**Protein content of mitochondria isolated from wild-type baker's yeast (YPH499) grown at 23 °C (rows 1–284 of 2847)**

Mitochondria were purified from Saccharomyces cerevisiae cells of the YPH499 strain that carry normal Sam37 and were grown at 23 °C. Sam37 belongs to the SAM complex in the outer mitochondrial membrane, which folds and inserts beta-barrel proteins such as the import pore Tom40. These wild-type mitochondria are the reference for the Sam37 phosphosite mutants in the same study.

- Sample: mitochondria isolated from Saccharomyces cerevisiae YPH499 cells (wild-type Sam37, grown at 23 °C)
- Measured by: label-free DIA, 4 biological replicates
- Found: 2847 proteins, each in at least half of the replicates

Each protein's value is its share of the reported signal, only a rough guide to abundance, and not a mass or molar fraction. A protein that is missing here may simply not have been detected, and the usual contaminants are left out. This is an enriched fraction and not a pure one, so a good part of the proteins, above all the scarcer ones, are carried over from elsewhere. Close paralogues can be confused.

| Rank | Gene name | Name | Abundance (%) |
| --- | --- | --- | --- |
| 1 | ALD4 | Potassium-activated aldehyde dehydrogenase, mitochondrial | 3.7 |
| 2 | ATP2 | ATP synthase subunit beta, mitochondrial | 3.7 |
| 3 | POR1 | Non-selective voltage-gated ion channel 1 | 3.3 |
| 4 | HSP60 | Heat shock protein 60, mitochondrial | 2.7 |
| 5 | ATP1 | ATP synthase subunit alpha, mitochondrial | 2.5 |
| 6 | CIT1 | Citrate synthase, mitochondrial | 2.4 |
| 7 | ACO1 | Aconitate hydratase, mitochondrial | 1.9 |
| 8 | COR1 | Cytochrome b-c1 complex subunit 1, mitochondrial | 1.8 |
| 9 | KGD2 | Dihydrolipoyllysine-residue succinyltransferase component of 2-oxoglutarate dehydrogenase complex, mitochondrial | 1.7 |
| 10 | ILV5 | Ketol-acid reductoisomerase, mitochondrial | 1.5 |
| 11 | CYT1 | Cytochrome c1, heme protein, mitochondrial | 1.5 |
| 12 | QCR2 | Cytochrome b-c1 complex subunit 2, mitochondrial | 1.5 |
| 13 | PDB1 | Pyruvate dehydrogenase E1 component subunit beta, mitochondrial | 1.4 |
| 14 | PET9 | ADP,ATP carrier protein 2 | 1.4 |
| 15 | HSP10 | 10 kDa heat shock protein, mitochondrial | 1.3 |
| 16 | ALD5 | Aldehyde dehydrogenase 5, mitochondrial | 1.3 |
| 17 | TUF1 | Elongation factor Tu, mitochondrial | 1.3 |
| 18 | KGD1 | 2-oxoglutarate dehydrogenase, mitochondrial | 1.2 |
| 19 | LSC1 | Succinate--CoA ligase [ADP-forming] subunit alpha, mitochondrial | 1.2 |
| 20 | ATP3 | ATP synthase subunit gamma, mitochondrial | 1.2 |
| 21 | CYC1 | Cytochrome c isoform 1 | 1.2 |
| 22 | COX6 | Cytochrome c oxidase subunit 6, mitochondrial | 1.1 |
| 23 | SSC1 | Import motor subunit, mitochondrial | 1 |
| 24 | INH1 | F(1)-ATPase inhibitor IF(1), mitochondrial | 1 |
| 25 | IDH1 | Isocitrate dehydrogenase [NAD] subunit 1, mitochondrial | 0.98 |
| 26 | PDA1 | Pyruvate dehydrogenase E1 component subunit alpha, mitochondrial | 0.97 |
| 27 | IDP1 | Isocitrate dehydrogenase [NADP], mitochondrial | 0.9 |
| 28 | CYB2 | L-lactate dehydrogenase (cytochrome) | 0.82 |
| 29 | MDH1 | Malate dehydrogenase, mitochondrial | 0.82 |
| 30 | ILV6 | Acetolactate synthase small subunit, mitochondrial | 0.77 |
| 31 | QCR7 | Cytochrome b-c1 complex subunit 7, mitochondrial | 0.74 |
| 32 | MIR1 | Mitochondrial phosphate carrier protein | 0.67 |
| 33 | DLD1 | D-lactate dehydrogenase [cytochrome] 1, mitochondrial | 0.67 |
| 34 | ECM10/SSC1 | Heat shock protein SSC3, mitochondrial | 0.66 |
| 35 | SDH2 | Succinate dehydrogenase [ubiquinone] iron-sulfur subunit, mitochondrial | 0.63 |
| 36 | ATP15 | ATP synthase subunit epsilon, mitochondrial | 0.59 |
| 37 | AAC1 | ADP,ATP carrier protein 1 | 0.57 |
| 38 | SDH1 | Succinate dehydrogenase [ubiquinone] flavoprotein subunit, mitochondrial | 0.55 |
| 39 | PRX1 | Peroxiredoxin PRX1, mitochondrial | 0.54 |
| 40 | BAT1 | Branched-chain-amino-acid aminotransferase, mitochondrial | 0.53 |
| 41 | NDE1 | External NADH-ubiquinone oxidoreductase 1, mitochondrial | 0.5 |
| 42 | ATP17 | ATP synthase subunit f, mitochondrial | 0.49 |
| 43 | RIM1 | Single-stranded DNA-binding protein RIM1, mitochondrial | 0.46 |
| 44 | ATP16 | ATP synthase subunit delta, mitochondrial | 0.45 |
| 45 | LAT1 | Dihydrolipoyllysine-residue acetyltransferase component of pyruvate dehydrogenase complex, mitochondrial | 0.45 |
| 46 | LEU4 | 2-isopropylmalate synthase | 0.4 |
| 47 | NDI1 | Rotenone-insensitive NADH-ubiquinone oxidoreductase, mitochondrial | 0.39 |
| 48 | CAT2 | Carnitine O-acetyltransferase, mitochondrial | 0.39 |
| 49 | NFS1 | Cysteine desulfurase, mitochondrial | 0.39 |
| 50 | ATP7 | ATP synthase subunit d, mitochondrial | 0.38 |
| 51 | FUM1 | Fumarate hydratase, mitochondrial | 0.38 |
| 52 | SDH3 | Succinate dehydrogenase [ubiquinone] cytochrome b subunit, mitochondrial | 0.38 |
| 53 | TIM9 | Mitochondrial import inner membrane translocase subunit TIM9 | 0.36 |
| 54 | ATP4 | ATP synthase subunit 4, mitochondrial | 0.36 |
| 55 | OM45 | Mitochondrial outer membrane protein OM45 | 0.35 |
| 56 | SHM1 | Serine hydroxymethyltransferase, mitochondrial | 0.35 |
| 57 | YHB1 | Flavohemoprotein | 0.34 |
| 58 | PHB2 | Prohibitin-2 | 0.33 |
| 59 | GUT2 | Glycerol-3-phosphate dehydrogenase, mitochondrial | 0.33 |
| 60 | TOM22 | Mitochondrial import receptor subunit TOM22 | 0.31 |
| 61 | ARG7 | Arginine biosynthesis bifunctional protein ArgJ, mitochondrial | 0.3 |
| 62 | ACH1 | Acetyl-CoA hydrolase | 0.3 |
| 63 | LSC2 | Succinate--CoA ligase [ADP-forming] subunit beta, mitochondrial | 0.29 |
| 64 | SOD1 | Superoxide dismutase [Cu-Zn] | 0.28 |
| 65 | AAC3 | ADP,ATP carrier protein 3 | 0.28 |
| 66 | YML6 | Large ribosomal subunit protein uL4m | 0.27 |
| 67 | ILV1 | Threonine dehydratase, mitochondrial | 0.26 |
| 68 | ILV3 | Dihydroxy-acid dehydratase, mitochondrial | 0.26 |
| 69 | PHB1 | Prohibitin-1 | 0.26 |
| 70 | ATP5 | ATP synthase subunit 5, mitochondrial | 0.25 |
| 71 | MAM33 | Mitochondrial acidic protein MAM33 | 0.25 |
| 72 | HXT7 | High-affinity hexose transporter HXT7 | 0.24 |
| 73 | YCP4 | Flavoprotein-like protein YCP4 | 0.23 |
| 74 | IDH2 | Isocitrate dehydrogenase [NAD] subunit 2, mitochondrial | 0.22 |
| 75 | TOM70 | Mitochondrial import receptor subunit TOM70 | 0.22 |
| 76 | RPS27B/RPS27A | Small ribosomal subunit protein eS27B | 0.21 |
| 77 | COX2 | Cytochrome c oxidase subunit 2 | 0.21 |
| 78 | CPR3 | Peptidyl-prolyl cis-trans isomerase C, mitochondrial | 0.21 |
| 79 | ILV2 | Acetolactate synthase catalytic subunit, mitochondrial | 0.19 |
| 80 | COX4 | Cytochrome c oxidase subunit 4, mitochondrial | 0.19 |
| 81 | MCR1 | NADH-cytochrome b5 reductase 2 | 0.19 |
| 82 | ETR1 | Enoyl-[acyl-carrier-protein] reductase, mitochondrial | 0.19 |
| 83 | TRX3 | Thioredoxin-3, mitochondrial | 0.18 |
| 84 | MGM101 | Mitochondrial genome maintenance protein MGM101 | 0.18 |
| 85 | YMR31 | Alpha-ketoglutarate dehydrogenase subunit 4, mitochondrial | 0.18 |
| 86 | TEF1 | Elongation factor 1-alpha | 0.18 |
| 87 | RHO1 | GTP-binding protein RHO1 | 0.17 |
| 88 | AIM17 | Probable oxidoreductase AIM17 | 0.17 |
| 89 | RTN1 | Reticulon-like protein 1 | 0.17 |
| 90 | COX12 | Cytochrome c oxidase subunit 12, mitochondrial | 0.17 |
| 91 | GCV3 | Glycine cleavage system H protein, mitochondrial | 0.16 |
| 92 | PDH1 | Probable 2-methylcitrate dehydratase | 0.16 |
| 93 | ICL2 | Mitochondrial 2-methylisocitrate lyase ICL2 | 0.16 |
| 94 | ALO1 | D-arabinono-1,4-lactone oxidase | 0.16 |
| 95 | MIC60 | MICOS complex subunit MIC60 | 0.16 |
| 96 | MDM38 | Mitochondrial distribution and morphology protein 38 | 0.16 |
| 97 | ABF2 | ARS-binding factor 2, mitochondrial | 0.16 |
| 98 | PDI1 | Protein disulfide-isomerase | 0.15 |
| 99 | MIX17 | Mitochondrial intermembrane space cysteine motif-containing protein MIX17 | 0.14 |
| 100 | FAA1 | Long-chain-fatty-acid--CoA ligase 1 | 0.14 |
| 101 | GCV1 | Aminomethyltransferase, mitochondrial | 0.14 |
| 102 | HSP78 | Heat shock protein 78, mitochondrial | 0.14 |
| 103 | TOM20 | Mitochondrial import receptor subunit TOM20 | 0.13 |
| 104 | ATP11 | Protein ATP11, mitochondrial | 0.13 |
| 105 | MRPL13 | Large ribosomal subunit protein mL50 | 0.12 |
| 106 | AIM9 | Altered inheritance of mitochondria protein 9, mitochondrial | 0.12 |
| 107 | DPM1 | Dolichol-phosphate mannosyltransferase | 0.12 |
| 108 | MGE1 | GrpE protein homolog, mitochondrial | 0.12 |
| 109 | LYS12 | Homoisocitrate dehydrogenase, mitochondrial | 0.12 |
| 110 | GRX5 | Monothiol glutaredoxin-5, mitochondrial | 0.12 |
| 111 | RPL23A | Ribosomal 60S subunit protein L23A | 0.12 |
| 112 | HHT1 | Histone H3 | 0.12 |
| 113 | TOM40 | Mitochondrial import receptor subunit TOM40 | 0.12 |
| 114 | AIM45 | Probable electron transfer flavoprotein subunit alpha, mitochondrial | 0.12 |
| 115 | ADH3 | Alcohol dehydrogenase 3, mitochondrial | 0.12 |
| 116 | COX13 | Cytochrome c oxidase subunit 13, mitochondrial | 0.11 |
| 117 | PGK1 | Phosphoglycerate kinase | 0.11 |
| 118 | ECM33 | Cell wall protein ECM33 | 0.11 |
| 119 | MIS1 | C-1-tetrahydrofolate synthase, mitochondrial | 0.11 |
| 120 | CCP1 | Cytochrome c peroxidase, mitochondrial | 0.11 |
| 121 | TIM10 | Mitochondrial import inner membrane translocase subunit TIM10 | 0.11 |
| 122 | COA3 | Cytochrome c oxidase assembly factor 3, mitochondrial | 0.1 |
| 123 | LPD1 | Dihydrolipoyl dehydrogenase, mitochondrial | 0.1 |
| 124 | TIM11 | ATP synthase subunit e, mitochondrial | 0.1 |
| 125 | MSS116 | ATP-dependent RNA helicase MSS116, mitochondrial | 0.1 |
| 126 | HEM15 | Ferrochelatase, mitochondrial | 0.1 |
| 127 | DLD2 | D-2-hydroxyglutarate--pyruvate transhydrogenase DLD2 | 0.1 |
| 128 | MRPL28 | Large ribosomal subunit protein mL40 | 0.098 |
| 129 | ERG6 | Sterol 24-C-methyltransferase ERG6 | 0.097 |
| 130 | COX5A | Cytochrome c oxidase subunit 5A, mitochondrial | 0.096 |
| 131 | CIR1 | Probable electron transfer flavoprotein subunit beta | 0.094 |
| 132 | PUT2 | Delta-1-pyrroline-5-carboxylate dehydrogenase, mitochondrial | 0.094 |
| 133 | MMF1 | Protein MMF1, mitochondrial | 0.093 |
| 134 | TDH3/TDH2 | Glyceraldehyde-3-phosphate dehydrogenase 3 | 0.092 |
| 135 | TIM8 | Mitochondrial import inner membrane translocase subunit TIM8 | 0.091 |
| 136 | PET123 | Small ribosomal subunit protein mS26 | 0.09 |
| 137 | COX26 | Cytochrome c oxidase subunit 26, mitochondrial | 0.089 |
| 138 | YAH1 | Adrenodoxin homolog, mitochondrial | 0.085 |
| 139 | TIM13 | Mitochondrial import inner membrane translocase subunit TIM13 | 0.084 |
| 140 | TOM5 | Mitochondrial import receptor subunit TOM5 | 0.084 |
| 141 | PDR12 | ATP-dependent permease PDR12 | 0.083 |
| 142 | IMG1 | Large ribosomal subunit protein bL19m | 0.083 |
| 143 | PST2 | Protoplast secreted protein 2 | 0.082 |
| 144 | ATP18 | ATP synthase subunit J, mitochondrial | 0.082 |
| 145 | TOH1 | Probable circularly permuted 1,3-beta-glucanase YJL171C | 0.081 |
| 146 | CYM1 | Presequence protease, mitochondrial | 0.081 |
| 147 | YPT7 | Ypt/Rab-type GTPase YPT7 | 0.08 |
| 148 | TIM12 | Mitochondrial import inner membrane translocase subunit TIM12 | 0.08 |
| 149 | RDL2 | Thiosulfate sulfurtransferase RDL2, mitochondrial | 0.08 |
| 150 | SFC1 | Succinate/fumarate mitochondrial transporter | 0.079 |
| 151 | MRP21 | Small ribosomal subunit protein bS21m | 0.078 |
| 152 | ACO2 | Homocitrate dehydratase, mitochondrial | 0.078 |
| 153 | RSM7 | Small ribosomal subunit protein uS7m | 0.078 |
| 154 | MRPL35 | Large ribosomal subunit protein mL38 | 0.077 |
| 155 | CBP4 | Assembly factor CBP4 | 0.077 |
| 156 | AIM24 | Altered inheritance of mitochondria protein 24, mitochondrial | 0.077 |
| 157 | GRX2 | Glutaredoxin-2 | 0.076 |
| 158 | MNP1 | Large ribosomal subunit protein bL12m | 0.076 |
| 159 | ALT1 | Alanine aminotransferase, mitochondrial | 0.075 |
| 160 | MRPS12 | Small ribosomal subunit protein uS12m | 0.075 |
| 161 | RIP1 | Cytochrome b-c1 complex subunit Rieske, mitochondrial | 0.073 |
| 162 | TIM44 | Mitochondrial import inner membrane translocase subunit TIM44 | 0.073 |
| 163 | GGC1 | Mitochondrial GTP/GDP carrier protein 1 | 0.073 |
| 164 | FMP46 | Putative redox protein FMP46, mitochondrial | 0.073 |
| 165 | MRPS16 | Small ribosomal subunit protein bS16m | 0.072 |
| 166 | QCR6 | Cytochrome b-c1 complex subunit 6, mitochondrial | 0.072 |
| 167 | CYC3 | Holocytochrome-c synthase | 0.072 |
| 168 | YJL045W | Succinate dehydrogenase [ubiquinone] flavoprotein subunit 2, mitochondrial | 0.071 |
| 169 | FPR2 | Peptidyl-prolyl cis-trans isomerase FPR2 | 0.071 |
| 170 | MRPL4 | Large ribosomal subunit protein uL29m | 0.07 |
| 171 | ACT1 | Actin | 0.07 |
| 172 | COX1 | Cytochrome c oxidase subunit 1 | 0.07 |
| 173 | MEF1 | Elongation factor G, mitochondrial | 0.07 |
| 174 | MRPL40 | Large ribosomal subunit protein uL24m | 0.07 |
| 175 | LYS4 | Homoaconitase, mitochondrial | 0.07 |
| 176 | MIC12 | MICOS complex subunit MIC12 | 0.068 |
| 177 | CIR2 | Probable electron transfer flavoprotein-ubiquinone oxidoreductase, mitochondrial | 0.067 |
| 178 | MRPS8 | Small ribosomal subunit protein uS8m | 0.065 |
| 179 | RSM19 | Small ribosomal subunit protein uS19m | 0.065 |
| 180 | NCP1 | NADPH--cytochrome P450 reductase | 0.063 |
| 181 | CPR1 | Peptidyl-prolyl cis-trans isomerase | 0.061 |
| 182 | NAM9 | Small ribosomal subunit protein uS4m | 0.061 |
| 183 | AYR1 | NADPH-dependent 1-acyldihydroxyacetone phosphate reductase | 0.061 |
| 184 | AGX1 | Alanine--glyoxylate aminotransferase 1 | 0.06 |
| 185 | MRPL1 | Large ribosomal subunit protein uL1m | 0.06 |
| 186 | RPL38 | Large ribosomal subunit protein eL38 | 0.06 |
| 187 | CCM1 | Mitochondrial 15S rRNA processing factor CCM1 | 0.06 |
| 188 | MPM1 | Mitochondrial peculiar membrane protein 1 | 0.06 |
| 189 | KAR2 | Endoplasmic reticulum chaperone BiP | 0.059 |
| 190 | GPM1 | Phosphoglycerate mutase 1 | 0.059 |
| 191 | BPT1 | Bile pigment transporter 1 | 0.058 |
| 192 | COX9 | Cytochrome c oxidase subunit 9, mitochondrial | 0.058 |
| 193 | SOD2 | Superoxide dismutase [Mn], mitochondrial | 0.058 |
| 194 | FSF1 | Sideroflexin FSF1 | 0.058 |
| 195 | VPH1 | V-type proton ATPase subunit a, vacuolar isoform | 0.058 |
| 196 | MIC27 | MICOS complex subunit MIC27 | 0.057 |
| 197 | RSM27 | Small ribosomal subunit protein mS33 | 0.057 |
| 198 | MRPS28 | Small ribosomal subunit protein uS15m | 0.057 |
| 199 | RSM25 | Small ribosomal subunit protein mS23 | 0.056 |
| 200 | STF1 | F(1)-ATPase inhibitor STF1, mitochondrial | 0.056 |
| 201 | PDX1 | Pyruvate dehydrogenase complex protein X component, mitochondrial | 0.056 |
| 202 | FBA1 | Fructose-bisphosphate aldolase | 0.056 |
| 203 | RSM24 | Small ribosomal subunit protein mS35 | 0.056 |
| 204 | EHD3 | Small ribosomal subunit protein mS47 | 0.056 |
| 205 | AIM41 | Altered inheritance of mitochondria protein 41, mitochondrial | 0.055 |
| 206 | MIX14 | Mitochondrial intermembrane space cysteine motif-containing protein MIX14 | 0.055 |
| 207 | MRPS17 | Small ribosomal subunit protein uS17m | 0.054 |
| 208 | HTA2/HTA1 | Histone H2A.2 | 0.054 |
| 209 | PET191 | Mitochondrial protein PET191 | 0.054 |
| 210 | MRPS5 | Small ribosomal subunit protein uS5m | 0.053 |
| 211 | MIC19 | MICOS complex subunit MIC19 | 0.053 |
| 212 | MRH1 | Protein MRH1 | 0.052 |
| 213 | ISD11 | Protein ISD11 | 0.052 |
| 214 | CDC42 | Cell division control protein 42 | 0.051 |
| 215 | HHF1 | Histone H4 | 0.051 |
| 216 | YPR010C-A | UPF0495 protein YPR010C-A | 0.051 |
| 217 | CDC19 | Pyruvate kinase 1 | 0.051 |
| 218 | MHR1 | Large ribosomal subunit protein mL67 | 0.05 |
| 219 | MRPL19 | Large ribosomal subunit protein uL11m | 0.05 |
| 220 | YME2 | Mitochondrial escape protein 2 | 0.049 |
| 221 | GCV2 | Glycine dehydrogenase (decarboxylating), mitochondrial | 0.049 |
| 222 | CBR1 | NADH-cytochrome b5 reductase 1 | 0.049 |
| 223 | YKR070W | Mitochondrial hydrolase YKR070W | 0.049 |
| 224 | MRPL8 | Large ribosomal subunit protein bL17m | 0.048 |
| 225 | MRP1 | Small ribosomal subunit protein mS43 | 0.048 |
| 226 | MSS51 | Protein MSS51, mitochondrial | 0.048 |
| 227 | PEP4 | Saccharopepsin | 0.048 |
| 228 | MRPL25 | Large ribosomal subunit protein mL59 | 0.048 |
| 229 | PCS60 | Oxalate--CoA ligase | 0.048 |
| 230 | RSM23 | Small ribosomal subunit protein mS29 | 0.047 |
| 231 | ECM19 | Protein ECM19 | 0.047 |
| 232 | RPL4A | Large ribosomal subunit protein uL4A | 0.047 |
| 233 | FPR1 | FK506-binding protein 1 | 0.047 |
| 234 | MAS1 | Mitochondrial-processing peptidase subunit beta | 0.046 |
| 235 | MRPS35 | Small ribosomal subunit protein mS45 | 0.046 |
| 236 | PIM1 | Lon protease homolog, mitochondrial | 0.046 |
| 237 | MZM1 | Mitochondrial zinc maintenance protein 1, mitochondrial | 0.046 |
| 238 | ARG8 | Acetylornithine aminotransferase, mitochondrial | 0.045 |
| 239 | RSM10 | Small ribosomal subunit protein uS10m | 0.045 |
| 240 | JEN1 | Carboxylic acid transporter protein homolog | 0.045 |
| 241 | LAP3 | Cysteine proteinase 1, mitochondrial | 0.045 |
| 242 | EFT1 | Elongation factor 2 | 0.045 |
| 243 | RPL12A | Ribosomal 60S subunit protein L12B | 0.045 |
| 244 | ATP19 | ATP synthase subunit K, mitochondrial | 0.045 |
| 245 | SSB1/SSB2 | Ribosome-associated molecular chaperone SSB1 | 0.044 |
| 246 | MRPL20 | Large ribosomal subunit protein mL58 | 0.044 |
| 247 | TIM50 | Mitochondrial import inner membrane translocase subunit TIM50 | 0.044 |
| 248 | MRPL3 | Large ribosomal subunit protein mL44 | 0.044 |
| 249 | RPL10 | Large ribosomal subunit protein uL16 | 0.043 |
| 250 | YPT31/YPT32 | GTP-binding protein YPT31/YPT8 | 0.043 |
| 251 | GAS1 | 1,3-beta-glucanosyltransferase GAS1 | 0.043 |
| 252 | MRP51 | Small ribosomal subunit protein bS1m | 0.043 |
| 253 | COQ6 | Ubiquinone biosynthesis monooxygenase COQ6, mitochondrial | 0.042 |
| 254 | RPS8A | Protein component of the small (40S) ribosomal subunit | 0.042 |
| 255 | MRPL36 | Large ribosomal subunit protein bL31m | 0.042 |
| 256 | AFG3 | Mitochondrial inner membrane m-AAA protease component YTA10 | 0.041 |
| 257 | RSM18 | Small ribosomal subunit protein bS18m | 0.041 |
| 258 | ALG9 | Alpha-1,2-mannosyltransferase ALG9 | 0.041 |
| 259 | YJL133C-A | Uncharacterized protein YJL133C-A | 0.04 |
| 260 | MRP13 | Small ribosomal subunit protein mS27 | 0.04 |
| 261 | MRPL33 | Large ribosomal subunit protein uL30m | 0.04 |
| 262 | ACP1 | Acyl carrier protein, mitochondrial | 0.039 |
| 263 | VAR1 | Small ribosomal subunit protein uS3m | 0.039 |
| 264 | YME1 | Mitochondrial inner membrane i-AAA protease supercomplex subunit YME1 | 0.039 |
| 265 | NFU1 | NifU-like protein, mitochondrial | 0.039 |
| 266 | FIS1 | Mitochondrial fission 1 protein | 0.039 |
| 267 | SSA4 | Heat shock protein SSA4 | 0.039 |
| 268 | ODC1 | Mitochondrial 2-oxodicarboxylate carrier 1 | 0.039 |
| 269 | MAS2 | Mitochondrial-processing peptidase subunit alpha | 0.038 |
| 270 | MRP4 | Small ribosomal subunit protein uS2m | 0.038 |
| 271 | CWH41 | Mannosyl-oligosaccharide glucosidase | 0.037 |
| 272 | YHM2 | Citrate/oxoglutarate carrier protein | 0.037 |
| 273 | MRP7 | Large ribosomal subunit protein bL27m | 0.036 |
| 274 | ENO1 | Enolase 1 | 0.036 |
| 275 | RPL20A/RPL20B | Large ribosomal subunit protein eL20A | 0.036 |
| 276 | AIM18 | Altered inheritance of mitochondria protein 18, mitochondrial | 0.036 |
| 277 | RDL1 | Thiosulfate:glutathione sulfurtransferase | 0.036 |
| 278 | TIF1 | ATP-dependent RNA helicase eIF4A | 0.036 |
| 279 | MDJ1 | DnaJ homolog 1, mitochondrial | 0.035 |
| 280 | RML2 | Large ribosomal subunit protein uL2m | 0.035 |
| 281 | RPS14B | Small ribosomal subunit protein uS11B | 0.035 |
| 282 | HFD1 | Fatty aldehyde dehydrogenase HFD1 | 0.035 |
| 283 | SDH8 | Succinate dehydrogenase assembly factor 4, mitochondrial | 0.035 |
| 284 | OAC1 | Mitochondrial oxaloacetate transport protein | 0.035 |

The most abundant proteins are core mitochondrial machinery: ATP synthase subunits, the outer membrane porin POR1, the HSP60/HSP10 chaperonin, TCA cycle enzymes such as citrate synthase and aconitase, and cytochrome bc1 components. Mitochondrial aldehyde dehydrogenase ALD4 ranks at the very top. Isolated mitochondria are an enriched rather than pure fraction, so some proteins from other compartments can co-purify.